## Dry-seed proteins in the Arabidopsis thaliana dwa1 dwa2 double mutant compared with Col-0

Dry seeds of the Arabidopsis thaliana dwa1 dwa2 double mutant were compared with wild-type Col-0. DWA1 and DWA2 are WD40-repeat substrate receptors of a CUL4–DDB1 ubiquitin ligase that negatively regulate ABA responses, partly by targeting the transcription factor ABI5 for degradation. Mutants lacking both are hypersensitive to ABA.

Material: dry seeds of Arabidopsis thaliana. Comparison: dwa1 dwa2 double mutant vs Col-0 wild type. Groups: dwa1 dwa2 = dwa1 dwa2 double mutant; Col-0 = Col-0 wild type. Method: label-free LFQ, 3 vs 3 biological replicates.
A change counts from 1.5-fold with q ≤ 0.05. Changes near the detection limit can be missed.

Of 2553 proteins tested, none was higher and 3 lower in “dwa1 dwa2” than in “Col-0”.

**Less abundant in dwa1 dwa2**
- BCA1 (Beta carbonic anhydrase 1, chloroplastic) — 11-fold, 3/3 agree
- psbB (Photosystem II CP47 reaction center protein) — 6.9-fold, 3/3 agree
- RBCS-2B/RBCS-3B (Ribulose bisphosphate carboxylase small subunit 2B, chloroplastic) — 2.6-fold, 3/3 agree

Three proteins pass the test, all of them chloroplast components: a stromal carbonic anhydrase, the photosystem II core protein CP47 and the Rubisco small subunit. All are lower in the mutant. In dry seeds these proteins are residues of embryo chloroplasts, so the difference may reflect more complete degreening during maturation rather than a direct effect on photosynthesis.